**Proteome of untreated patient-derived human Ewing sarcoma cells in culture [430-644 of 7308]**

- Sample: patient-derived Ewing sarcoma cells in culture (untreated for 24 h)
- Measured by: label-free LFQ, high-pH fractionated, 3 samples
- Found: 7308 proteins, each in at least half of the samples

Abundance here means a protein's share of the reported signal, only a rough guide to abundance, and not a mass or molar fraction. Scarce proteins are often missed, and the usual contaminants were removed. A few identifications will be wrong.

{"Rank": 430, "Gene": "GYS1", "Protein": "Glycogen [starch] synthase, muscle", "Amount (ppm)": 410}
{"Rank": 431, "Gene": "RPL9", "Protein": "Large ribosomal subunit protein uL6", "Amount (ppm)": 410}
{"Rank": 432, "Gene": "SMC4", "Protein": "Structural maintenance of chromosomes protein 4", "Amount (ppm)": 410}
{"Rank": 433, "Gene": "CAPZA1", "Protein": "F-actin-capping protein subunit alpha-1", "Amount (ppm)": 410}
{"Rank": 434, "Gene": "RPL14", "Protein": "Large ribosomal subunit protein eL14", "Amount (ppm)": 400}
{"Rank": 435, "Gene": "UBE2L3/UBE2L5", "Protein": "Ubiquitin-conjugating enzyme E2 L3", "Amount (ppm)": 400}
{"Rank": 436, "Gene": "LMAN1", "Protein": "Protein ERGIC-53", "Amount (ppm)": 400}
{"Rank": 437, "Gene": "USO1", "Protein": "General vesicular transport factor p115", "Amount (ppm)": 400}
{"Rank": 438, "Gene": "RPS10", "Protein": "", "Amount (ppm)": 400}
{"Rank": 439, "Gene": "PSMA5", "Protein": "Proteasome subunit alpha type-5", "Amount (ppm)": 400}
{"Rank": 440, "Gene": "ITGA5", "Protein": "Integrin alpha-5", "Amount (ppm)": 400}
{"Rank": 441, "Gene": "G6PD", "Protein": "Glucose-6-phosphate 1-dehydrogenase", "Amount (ppm)": 400}
{"Rank": 442, "Gene": "UQCRC1", "Protein": "Cytochrome b-c1 complex subunit 1, mitochondrial", "Amount (ppm)": 400}
{"Rank": 443, "Gene": "HNRNPUL2", "Protein": "Heterogeneous nuclear ribonucleoprotein U-like protein 2", "Amount (ppm)": 390}
{"Rank": 444, "Gene": "PRDX4", "Protein": "Peroxiredoxin-4", "Amount (ppm)": 390}
{"Rank": 445, "Gene": "RALY", "Protein": "RNA-binding protein Raly", "Amount (ppm)": 390}
{"Rank": 446, "Gene": "TFG", "Protein": "Protein TFG", "Amount (ppm)": 390}
{"Rank": 447, "Gene": "AK2", "Protein": "Adenylate kinase 2, mitochondrial", "Amount (ppm)": 390}
{"Rank": 448, "Gene": "UBA2", "Protein": "SUMO-activating enzyme subunit 2", "Amount (ppm)": 390}
{"Rank": 449, "Gene": "HDGF", "Protein": "Hepatoma-derived growth factor", "Amount (ppm)": 390}
{"Rank": 450, "Gene": "NUCB1", "Protein": "Nucleobindin-1", "Amount (ppm)": 390}
{"Rank": 451, "Gene": "PSMC1", "Protein": "26S proteasome regulatory subunit 4", "Amount (ppm)": 390}
{"Rank": 452, "Gene": "RPS14", "Protein": "Small ribosomal subunit protein uS11", "Amount (ppm)": 390}
{"Rank": 453, "Gene": "PSAP", "Protein": "Prosaposin", "Amount (ppm)": 390}
{"Rank": 454, "Gene": "ECH1", "Protein": "Delta(3,5)-Delta(2,4)-dienoyl-CoA isomerase, mitochondrial", "Amount (ppm)": 390}
{"Rank": 455, "Gene": "CARHSP1", "Protein": "Calcium-regulated heat-stable protein 1", "Amount (ppm)": 380}
{"Rank": 456, "Gene": "PSMC2", "Protein": "26S proteasome regulatory subunit 7", "Amount (ppm)": 380}
{"Rank": 457, "Gene": "PRMT1", "Protein": "Protein arginine N-methyltransferase 1", "Amount (ppm)": 380}
{"Rank": 458, "Gene": "ACAA2", "Protein": "3-ketoacyl-CoA thiolase, mitochondrial", "Amount (ppm)": 380}
{"Rank": 459, "Gene": "RPS15A", "Protein": "Small ribosomal subunit protein uS8", "Amount (ppm)": 380}
{"Rank": 460, "Gene": "COPB1", "Protein": "Coatomer subunit beta", "Amount (ppm)": 380}
{"Rank": 461, "Gene": "SRP72", "Protein": "Signal recognition particle subunit SRP72", "Amount (ppm)": 380}
{"Rank": 462, "Gene": "PAFAH1B3", "Protein": "Platelet-activating factor acetylhydrolase IB subunit alpha1", "Amount (ppm)": 380}
{"Rank": 463, "Gene": "NAPA", "Protein": "Alpha-soluble NSF attachment protein", "Amount (ppm)": 380}
{"Rank": 464, "Gene": "TNPO1", "Protein": "Transportin-1", "Amount (ppm)": 380}
{"Rank": 465, "Gene": "HNRNPA0", "Protein": "Heterogeneous nuclear ribonucleoprotein A0", "Amount (ppm)": 380}
{"Rank": 466, "Gene": "SNRNP70", "Protein": "U1 small nuclear ribonucleoprotein 70 kDa", "Amount (ppm)": 380}
{"Rank": 467, "Gene": "HNRNPH3", "Protein": "Heterogeneous nuclear ribonucleoprotein H3", "Amount (ppm)": 370}
{"Rank": 468, "Gene": "SRRT", "Protein": "Serrate RNA effector molecule homolog", "Amount (ppm)": 370}
{"Rank": 469, "Gene": "KPNA2", "Protein": "Importin subunit alpha-1", "Amount (ppm)": 370}
{"Rank": 470, "Gene": "SH3BGRL3", "Protein": "SH3 domain-binding glutamic acid-rich-like protein 3", "Amount (ppm)": 370}
{"Rank": 471, "Gene": "SDHA", "Protein": "Succinate dehydrogenase [ubiquinone] flavoprotein subunit, mitochondrial", "Amount (ppm)": 370}
{"Rank": 472, "Gene": "EIF4H", "Protein": "Eukaryotic translation initiation factor 4H", "Amount (ppm)": 370}
{"Rank": 473, "Gene": "MAP1B", "Protein": "Microtubule-associated protein 1B", "Amount (ppm)": 370}
{"Rank": 474, "Gene": "BCLAF1", "Protein": "Bcl-2-associated transcription factor 1", "Amount (ppm)": 370}
{"Rank": 475, "Gene": "RPL12", "Protein": "Large ribosomal subunit protein uL11", "Amount (ppm)": 360}
{"Rank": 476, "Gene": "BTF3", "Protein": "Transcription factor BTF3", "Amount (ppm)": 360}
{"Rank": 477, "Gene": "ANP32A", "Protein": "Acidic leucine-rich nuclear phosphoprotein 32 family member A", "Amount (ppm)": 360}
{"Rank": 478, "Gene": "PKP1", "Protein": "Plakophilin-1", "Amount (ppm)": 360}
{"Rank": 479, "Gene": "GFPT1", "Protein": "Glutamine--fructose-6-phosphate aminotransferase [isomerizing] 1", "Amount (ppm)": 360}
{"Rank": 480, "Gene": "CSTB", "Protein": "Cystatin-B", "Amount (ppm)": 360}
{"Rank": 481, "Gene": "KIF5B", "Protein": "Kinesin-1 heavy chain", "Amount (ppm)": 360}
{"Rank": 482, "Gene": "ARF1/ARF3", "Protein": "ADP-ribosylation factor 1", "Amount (ppm)": 360}
{"Rank": 483, "Gene": "PSMC4", "Protein": "26S proteasome regulatory subunit 6B", "Amount (ppm)": 360}
{"Rank": 484, "Gene": "UBQLN1", "Protein": "Ubiquilin-1", "Amount (ppm)": 360}
{"Rank": 485, "Gene": "PSMC5", "Protein": "26S proteasome regulatory subunit 8", "Amount (ppm)": 360}
{"Rank": 486, "Gene": "AKR1C3", "Protein": "Aldo-keto reductase family 1 member C3", "Amount (ppm)": 360}
{"Rank": 487, "Gene": "CD63", "Protein": "CD63 antigen", "Amount (ppm)": 360}
{"Rank": 488, "Gene": "EIF3B", "Protein": "Eukaryotic translation initiation factor 3 subunit B", "Amount (ppm)": 360}
{"Rank": 489, "Gene": "RPL28", "Protein": "Large ribosomal subunit protein eL28", "Amount (ppm)": 360}
{"Rank": 490, "Gene": "CBX5", "Protein": "Chromobox protein homolog 5", "Amount (ppm)": 360}
{"Rank": 491, "Gene": "NPEPPS", "Protein": "Puromycin-sensitive aminopeptidase", "Amount (ppm)": 360}
{"Rank": 492, "Gene": "PLIN3", "Protein": "Perilipin-3", "Amount (ppm)": 360}
{"Rank": 493, "Gene": "TRAP1", "Protein": "Heat shock protein 75 kDa, mitochondrial", "Amount (ppm)": 360}
{"Rank": 494, "Gene": "TSN", "Protein": "Translin", "Amount (ppm)": 360}
{"Rank": 495, "Gene": "PNP", "Protein": "Purine nucleoside phosphorylase", "Amount (ppm)": 350}
{"Rank": 496, "Gene": "SAE1", "Protein": "SUMO-activating enzyme subunit 1", "Amount (ppm)": 350}
{"Rank": 497, "Gene": "ATAD3A", "Protein": "ATPase family AAA domain-containing protein 3A", "Amount (ppm)": 350}
{"Rank": 498, "Gene": "HSP90AB4P", "Protein": "Putative heat shock protein HSP 90-beta 4", "Amount (ppm)": 350}
{"Rank": 499, "Gene": "PSMA7", "Protein": "Proteasome subunit alpha type-7", "Amount (ppm)": 350}
{"Rank": 500, "Gene": "HMGN2", "Protein": "Non-histone chromosomal protein HMG-17", "Amount (ppm)": 350}
{"Rank": 501, "Gene": "RPL18", "Protein": "Large ribosomal subunit protein eL18", "Amount (ppm)": 350}
{"Rank": 502, "Gene": "SEPTIN9", "Protein": "Septin-9", "Amount (ppm)": 350}
{"Rank": 503, "Gene": "EEA1", "Protein": "Early endosome antigen 1", "Amount (ppm)": 350}
{"Rank": 504, "Gene": "LTA4H", "Protein": "Leukotriene A-4 hydrolase", "Amount (ppm)": 350}
{"Rank": 505, "Gene": "PSMB6", "Protein": "Proteasome subunit beta type-6", "Amount (ppm)": 350}
{"Rank": 506, "Gene": "ST13/ST13P4", "Protein": "Hsc70-interacting protein", "Amount (ppm)": 350}
{"Rank": 507, "Gene": "LONP1", "Protein": "Lon protease homolog, mitochondrial", "Amount (ppm)": 350}
{"Rank": 508, "Gene": "PSMA2", "Protein": "Proteasome subunit alpha type-2", "Amount (ppm)": 340}
{"Rank": 509, "Gene": "EIF4G2", "Protein": "Eukaryotic translation initiation factor 4 gamma 2", "Amount (ppm)": 340}
{"Rank": 510, "Gene": "RPS12", "Protein": "Small ribosomal subunit protein eS12", "Amount (ppm)": 340}
{"Rank": 511, "Gene": "ANKLE2", "Protein": "Ankyrin repeat and LEM domain-containing protein 2", "Amount (ppm)": 340}
{"Rank": 512, "Gene": "PSMC6", "Protein": "26S proteasome regulatory subunit 10B", "Amount (ppm)": 340}
{"Rank": 513, "Gene": "APLP2", "Protein": "Amyloid beta precursor like protein 2", "Amount (ppm)": 340}
{"Rank": 514, "Gene": "NARS1", "Protein": "Asparagine--tRNA ligase, cytoplasmic", "Amount (ppm)": 340}
{"Rank": 515, "Gene": "SF3B2", "Protein": "Splicing factor 3B subunit 2", "Amount (ppm)": 340}
{"Rank": 516, "Gene": "PSMA3", "Protein": "Proteasome subunit alpha type-3", "Amount (ppm)": 340}
{"Rank": 517, "Gene": "ATP6V1B2", "Protein": "V-type proton ATPase subunit B, brain isoform", "Amount (ppm)": 340}
{"Rank": 518, "Gene": "RARS1", "Protein": "Arginine--tRNA ligase, cytoplasmic", "Amount (ppm)": 340}
{"Rank": 519, "Gene": "SRM", "Protein": "Spermidine synthase", "Amount (ppm)": 340}
{"Rank": 520, "Gene": "ATXN2L", "Protein": "Ataxin-2-like protein", "Amount (ppm)": 340}
{"Rank": 521, "Gene": "NDUFS1", "Protein": "NADH-ubiquinone oxidoreductase 75 kDa subunit, mitochondrial", "Amount (ppm)": 340}
{"Rank": 522, "Gene": "PRKCB", "Protein": "Protein kinase C beta type", "Amount (ppm)": 330}
{"Rank": 523, "Gene": "PSMB7", "Protein": "Proteasome subunit beta type-7", "Amount (ppm)": 330}
{"Rank": 524, "Gene": "RPS17", "Protein": "Small ribosomal subunit protein eS17", "Amount (ppm)": 330}
{"Rank": 525, "Gene": "EIF2S3/EIF2S3B", "Protein": "Eukaryotic translation initiation factor 2 subunit 3", "Amount (ppm)": 330}
{"Rank": 526, "Gene": "PDCD6IP", "Protein": "Programmed cell death 6-interacting protein", "Amount (ppm)": 330}
{"Rank": 527, "Gene": "FARSB", "Protein": "Phenylalanine--tRNA ligase beta subunit", "Amount (ppm)": 330}
{"Rank": 528, "Gene": "RPL31", "Protein": "Large ribosomal subunit protein eL31", "Amount (ppm)": 330}
{"Rank": 529, "Gene": "PYGB", "Protein": "Glycogen phosphorylase, brain form", "Amount (ppm)": 330}
{"Rank": 530, "Gene": "SLC1A4", "Protein": "Neutral amino acid transporter A", "Amount (ppm)": 320}
{"Rank": 531, "Gene": "ERP29", "Protein": "Endoplasmic reticulum resident protein 29", "Amount (ppm)": 320}
{"Rank": 532, "Gene": "DBN1", "Protein": "Drebrin", "Amount (ppm)": 320}
{"Rank": 533, "Gene": "ADH5", "Protein": "Alcohol dehydrogenase class-3", "Amount (ppm)": 320}
{"Rank": 534, "Gene": "UQCRFS1/UQCRFS1P1", "Protein": "Cytochrome b-c1 complex subunit Rieske, mitochondrial", "Amount (ppm)": 320}
{"Rank": 535, "Gene": "CYB5R3", "Protein": "NADH-cytochrome b5 reductase 3", "Amount (ppm)": 320}
{"Rank": 536, "Gene": "RAC1", "Protein": "Ras-related C3 botulinum toxin substrate 1", "Amount (ppm)": 320}
{"Rank": 537, "Gene": "SARS1", "Protein": "Serine--tRNA ligase, cytoplasmic", "Amount (ppm)": 320}
{"Rank": 538, "Gene": "UGGT1", "Protein": "UDP-glucose:glycoprotein glucosyltransferase 1", "Amount (ppm)": 320}
{"Rank": 539, "Gene": "RRM1", "Protein": "Ribonucleoside-diphosphate reductase large subunit", "Amount (ppm)": 320}
{"Rank": 540, "Gene": "LGALS3BP", "Protein": "Galectin-3-binding protein", "Amount (ppm)": 320}
{"Rank": 541, "Gene": "ACTR3", "Protein": "Actin-related protein 3", "Amount (ppm)": 320}
{"Rank": 542, "Gene": "RPA1", "Protein": "Replication protein A 70 kDa DNA-binding subunit", "Amount (ppm)": 320}
{"Rank": 543, "Gene": "ADAR", "Protein": "Double-stranded RNA-specific adenosine deaminase", "Amount (ppm)": 320}
{"Rank": 544, "Gene": "PPA1", "Protein": "Inorganic pyrophosphatase", "Amount (ppm)": 320}
{"Rank": 545, "Gene": "RPL26", "Protein": "Large ribosomal subunit protein uL24", "Amount (ppm)": 320}
{"Rank": 546, "Gene": "PRDX5", "Protein": "Peroxiredoxin-5, mitochondrial", "Amount (ppm)": 320}
{"Rank": 547, "Gene": "IMPDH2", "Protein": "Inosine-5'-monophosphate dehydrogenase 2", "Amount (ppm)": 320}
{"Rank": 548, "Gene": "RPL23A", "Protein": "Large ribosomal subunit protein uL23", "Amount (ppm)": 320}
{"Rank": 549, "Gene": "DLD", "Protein": "Dihydrolipoyl dehydrogenase, mitochondrial", "Amount (ppm)": 310}
{"Rank": 550, "Gene": "PSMC3", "Protein": "26S proteasome regulatory subunit 6A", "Amount (ppm)": 310}
{"Rank": 551, "Gene": "HMGN1", "Protein": "Non-histone chromosomal protein HMG-14", "Amount (ppm)": 310}
{"Rank": 552, "Gene": "SLC1A5", "Protein": "Neutral amino acid transporter B(0)", "Amount (ppm)": 310}
{"Rank": 553, "Gene": "TXNL1", "Protein": "Thioredoxin-like protein 1", "Amount (ppm)": 310}
{"Rank": 554, "Gene": "CAST", "Protein": "Calpastatin", "Amount (ppm)": 310}
{"Rank": 555, "Gene": "SMC2", "Protein": "Structural maintenance of chromosomes protein 2", "Amount (ppm)": 310}
{"Rank": 556, "Gene": "ALDH9A1", "Protein": "4-trimethylaminobutyraldehyde dehydrogenase", "Amount (ppm)": 310}
{"Rank": 557, "Gene": "EIF3I", "Protein": "Eukaryotic translation initiation factor 3 subunit I", "Amount (ppm)": 310}
{"Rank": 558, "Gene": "TXLNA", "Protein": "Alpha-taxilin", "Amount (ppm)": 310}
{"Rank": 559, "Gene": "TUBB8", "Protein": "Tubulin beta-8 chain", "Amount (ppm)": 310}
{"Rank": 560, "Gene": "UBAP2L", "Protein": "Ubiquitin-associated protein 2-like", "Amount (ppm)": 310}
{"Rank": 561, "Gene": "GMPS", "Protein": "GMP synthase [glutamine-hydrolyzing]", "Amount (ppm)": 310}
{"Rank": 562, "Gene": "RPL35A", "Protein": "Large ribosomal subunit protein eL33", "Amount (ppm)": 310}
{"Rank": 563, "Gene": "ATP5F1C", "Protein": "ATP synthase F(1) complex subunit gamma, mitochondrial", "Amount (ppm)": 310}
{"Rank": 564, "Gene": "MAPK1", "Protein": "Mitogen-activated protein kinase 1", "Amount (ppm)": 310}
{"Rank": 565, "Gene": "ACAT1", "Protein": "Acetyl-CoA acetyltransferase, mitochondrial", "Amount (ppm)": 310}
{"Rank": 566, "Gene": "PLOD1", "Protein": "Procollagen-lysine,2-oxoglutarate 5-dioxygenase 1", "Amount (ppm)": 310}
{"Rank": 567, "Gene": "COPG1", "Protein": "Coatomer subunit gamma-1", "Amount (ppm)": 310}
{"Rank": 568, "Gene": "PSMD13", "Protein": "26S proteasome non-ATPase regulatory subunit 13", "Amount (ppm)": 300}
{"Rank": 569, "Gene": "LUC7L2", "Protein": "Putative RNA-binding protein Luc7-like 2", "Amount (ppm)": 300}
{"Rank": 570, "Gene": "DNM2", "Protein": "Dynamin-2", "Amount (ppm)": 300}
{"Rank": 571, "Gene": "SSBP1", "Protein": "Single-stranded DNA-binding protein, mitochondrial", "Amount (ppm)": 300}
{"Rank": 572, "Gene": "NAPG", "Protein": "Gamma-soluble NSF attachment protein", "Amount (ppm)": 300}
{"Rank": 573, "Gene": "IL18", "Protein": "Interleukin-18", "Amount (ppm)": 300}
{"Rank": 574, "Gene": "AKR1A1", "Protein": "Aldo-keto reductase family 1 member A1", "Amount (ppm)": 300}
{"Rank": 575, "Gene": "NOMO2/NOMO3", "Protein": "BOS complex subunit NOMO2", "Amount (ppm)": 300}
{"Rank": 576, "Gene": "DDX6", "Protein": "Probable ATP-dependent RNA helicase DDX6", "Amount (ppm)": 300}
{"Rank": 577, "Gene": "TMED2", "Protein": "Transmembrane emp24 domain-containing protein 2", "Amount (ppm)": 300}
{"Rank": 578, "Gene": "VPS35", "Protein": "Vacuolar protein sorting-associated protein 35", "Amount (ppm)": 300}
{"Rank": 579, "Gene": "SRP68", "Protein": "Signal recognition particle subunit SRP68", "Amount (ppm)": 300}
{"Rank": 580, "Gene": "UPF1", "Protein": "Regulator of nonsense transcripts 1", "Amount (ppm)": 300}
{"Rank": 581, "Gene": "HNRNPF", "Protein": "Heterogeneous nuclear ribonucleoprotein F", "Amount (ppm)": 300}
{"Rank": 582, "Gene": "MAT2A", "Protein": "S-adenosylmethionine synthase isoform type-2", "Amount (ppm)": 300}
{"Rank": 583, "Gene": "HP1BP3", "Protein": "Heterochromatin protein 1-binding protein 3", "Amount (ppm)": 290}
{"Rank": 584, "Gene": "RPL23", "Protein": "Large ribosomal subunit protein uL14", "Amount (ppm)": 290}
{"Rank": 585, "Gene": "HADH", "Protein": "Hydroxyacyl-coenzyme A dehydrogenase, mitochondrial", "Amount (ppm)": 290}
{"Rank": 586, "Gene": "IPO5", "Protein": "Importin-5", "Amount (ppm)": 290}
{"Rank": 587, "Gene": "SEC31A", "Protein": "Protein transport protein Sec31A", "Amount (ppm)": 290}
{"Rank": 588, "Gene": "SNRPB", "Protein": "Small nuclear ribonucleoprotein-associated proteins B and B'", "Amount (ppm)": 290}
{"Rank": 589, "Gene": "RTCB", "Protein": "RNA-splicing ligase RtcB homolog", "Amount (ppm)": 290}
{"Rank": 590, "Gene": "BSG", "Protein": "Basigin", "Amount (ppm)": 290}
{"Rank": 591, "Gene": "KIT", "Protein": "Mast/stem cell growth factor receptor Kit", "Amount (ppm)": 290}
{"Rank": 592, "Gene": "CTNND1", "Protein": "Catenin delta-1", "Amount (ppm)": 290}
{"Rank": 593, "Gene": "DDX39A", "Protein": "ATP-dependent RNA helicase DDX39A", "Amount (ppm)": 290}
{"Rank": 594, "Gene": "PCDH8", "Protein": "Protocadherin-8", "Amount (ppm)": 290}
{"Rank": 595, "Gene": "NEO1", "Protein": "Neogenin", "Amount (ppm)": 290}
{"Rank": 596, "Gene": "RAB14", "Protein": "Ras-related protein Rab-14", "Amount (ppm)": 290}
{"Rank": 597, "Gene": "TUBA1A", "Protein": "Tubulin alpha-1A chain", "Amount (ppm)": 290}
{"Rank": 598, "Gene": "PPP2R2A", "Protein": "Serine/threonine-protein phosphatase 2A 55 kDa regulatory subunit B alpha isoform", "Amount (ppm)": 290}
{"Rank": 599, "Gene": "MAPRE1", "Protein": "Microtubule-associated protein RP/EB family member 1", "Amount (ppm)": 290}
{"Rank": 600, "Gene": "ACOT7", "Protein": "Cytosolic acyl coenzyme A thioester hydrolase", "Amount (ppm)": 290}
{"Rank": 601, "Gene": "PSMD12", "Protein": "26S proteasome non-ATPase regulatory subunit 12", "Amount (ppm)": 290}
{"Rank": 602, "Gene": "PTPN11", "Protein": "Tyrosine-protein phosphatase non-receptor type 11", "Amount (ppm)": 290}
{"Rank": 603, "Gene": "ABCE1", "Protein": "ATP-binding cassette sub-family E member 1", "Amount (ppm)": 280}
{"Rank": 604, "Gene": "CRIP2", "Protein": "Cysteine-rich protein 2", "Amount (ppm)": 280}
{"Rank": 605, "Gene": "RAB10", "Protein": "Ras-related protein Rab-10", "Amount (ppm)": 280}
{"Rank": 606, "Gene": "HADHB", "Protein": "Trifunctional enzyme subunit beta, mitochondrial", "Amount (ppm)": 280}
{"Rank": 607, "Gene": "DDX17", "Protein": "Probable ATP-dependent RNA helicase DDX17", "Amount (ppm)": 280}
{"Rank": 608, "Gene": "CLTA", "Protein": "Clathrin light chain A", "Amount (ppm)": 280}
{"Rank": 609, "Gene": "PHYKPL", "Protein": "5-phosphohydroxy-L-lysine phospho-lyase", "Amount (ppm)": 280}
{"Rank": 610, "Gene": "CORO1B", "Protein": "Coronin-1B", "Amount (ppm)": 280}
{"Rank": 611, "Gene": "RPL17", "Protein": "Large ribosomal subunit protein uL22", "Amount (ppm)": 280}
{"Rank": 612, "Gene": "PCMT1", "Protein": "Protein-L-isoaspartate(D-aspartate) O-methyltransferase", "Amount (ppm)": 280}
{"Rank": 613, "Gene": "LARP1", "Protein": "La-related protein 1", "Amount (ppm)": 280}
{"Rank": 614, "Gene": "OGDH", "Protein": "2-oxoglutarate dehydrogenase complex component E1", "Amount (ppm)": 280}
{"Rank": 615, "Gene": "DNAJC8", "Protein": "DnaJ homolog subfamily C member 8", "Amount (ppm)": 280}
{"Rank": 616, "Gene": "NUDT4", "Protein": "Diphosphoinositol polyphosphate phosphohydrolase 2", "Amount (ppm)": 280}
{"Rank": 617, "Gene": "NAA15", "Protein": "N-alpha-acetyltransferase 15, NatA auxiliary subunit", "Amount (ppm)": 280}
{"Rank": 618, "Gene": "CTTN", "Protein": "Src substrate cortactin", "Amount (ppm)": 280}
{"Rank": 619, "Gene": "NDUFAF2", "Protein": "NADH dehydrogenase [ubiquinone] 1 alpha subcomplex assembly factor 2", "Amount (ppm)": 280}
{"Rank": 620, "Gene": "RPL27", "Protein": "Large ribosomal subunit protein eL27", "Amount (ppm)": 280}
{"Rank": 621, "Gene": "SQSTM1", "Protein": "Sequestosome-1", "Amount (ppm)": 280}
{"Rank": 622, "Gene": "EIF3F", "Protein": "Eukaryotic translation initiation factor 3 subunit F", "Amount (ppm)": 280}
{"Rank": 623, "Gene": "VAT1", "Protein": "Synaptic vesicle membrane protein VAT-1 homolog", "Amount (ppm)": 280}
{"Rank": 624, "Gene": "RANBP2", "Protein": "E3 SUMO-protein ligase RanBP2", "Amount (ppm)": 280}
{"Rank": 625, "Gene": "FAT1", "Protein": "Protocadherin Fat 1", "Amount (ppm)": 280}
{"Rank": 626, "Gene": "TPP1", "Protein": "Tripeptidyl-peptidase 1", "Amount (ppm)": 280}
{"Rank": 627, "Gene": "LRRC59", "Protein": "Leucine-rich repeat-containing protein 59", "Amount (ppm)": 280}
{"Rank": 628, "Gene": "TXNDC12", "Protein": "Thioredoxin domain-containing protein 12", "Amount (ppm)": 280}
{"Rank": 629, "Gene": "ALDOC", "Protein": "Fructose-bisphosphate aldolase C", "Amount (ppm)": 270}
{"Rank": 630, "Gene": "LRRC47", "Protein": "Leucine-rich repeat-containing protein 47", "Amount (ppm)": 270}
{"Rank": 631, "Gene": "ERH", "Protein": "Enhancer of rudimentary homolog", "Amount (ppm)": 270}
{"Rank": 632, "Gene": "EIF3G", "Protein": "Eukaryotic translation initiation factor 3 subunit G", "Amount (ppm)": 270}
{"Rank": 633, "Gene": "GNAS", "Protein": "Guanine nucleotide-binding protein G(s) subunit alpha isoforms short", "Amount (ppm)": 270}
{"Rank": 634, "Gene": "SRP14", "Protein": "Signal recognition particle 14 kDa protein", "Amount (ppm)": 270}
{"Rank": 635, "Gene": "AHSA1", "Protein": "Activator of 90 kDa heat shock protein ATPase homolog 1", "Amount (ppm)": 270}
{"Rank": 636, "Gene": "RAB11B", "Protein": "Ras-related protein Rab-11B", "Amount (ppm)": 270}
{"Rank": 637, "Gene": "WASHC4", "Protein": "WASH complex subunit 4", "Amount (ppm)": 270}
{"Rank": 638, "Gene": "TPM2", "Protein": "Tropomyosin 2", "Amount (ppm)": 270}
{"Rank": 639, "Gene": "NUTF2", "Protein": "Nuclear transport factor 2", "Amount (ppm)": 270}
{"Rank": 640, "Gene": "FEN1", "Protein": "Flap endonuclease 1", "Amount (ppm)": 270}
{"Rank": 641, "Gene": "EFTUD2", "Protein": "116 kDa U5 small nuclear ribonucleoprotein component", "Amount (ppm)": 270}
{"Rank": 642, "Gene": "ELOC", "Protein": "Elongin-C", "Amount (ppm)": 270}
{"Rank": 643, "Gene": "TARS1", "Protein": "Threonine--tRNA ligase 1, cytoplasmic", "Amount (ppm)": 270}
{"Rank": 644, "Gene": "PSMD4", "Protein": "26S proteasome non-ATPase regulatory subunit 4", "Amount (ppm)": 260}